**stai RH02809p, Drosophila melanogaster**

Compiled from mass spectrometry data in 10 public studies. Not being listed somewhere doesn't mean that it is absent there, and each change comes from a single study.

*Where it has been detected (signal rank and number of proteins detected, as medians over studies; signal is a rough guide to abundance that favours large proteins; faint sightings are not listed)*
• embryo; no. 370 of 1600 (1 study)
• S2R+ cells; no. 830 of 4200 (1 study)
• testis; no. 1400 of 5700 (1 study)
• S2 cells; no. 880 of 1400 (1 study)
• S2 cells (Drosophila melanogaster with Cricket paralysis virus); no. 880 of 1400 (1 study)
• prepupa; no. 2400 of 6900 (1 study)
• larva; no. 2500 of 5100 (2 studies, 2000 to 2900)
• whole body; no. 3300 of 5100 (2 studies, 1700 to 4900)

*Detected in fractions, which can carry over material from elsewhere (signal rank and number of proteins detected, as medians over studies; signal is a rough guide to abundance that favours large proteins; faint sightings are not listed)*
• L2-4 cells, soluble nuclear extract; no. 680 of 3800 (1 study)
• L2-4 cells, chromatin; no. 840 of 3400 (1 study)
• L2-4 cells, cytoplasm; no. 850 of 3300 (1 study)

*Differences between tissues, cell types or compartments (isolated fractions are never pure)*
• Drosophila melanogaster | jump muscle vs flight muscle | 2.5× higher (n=2)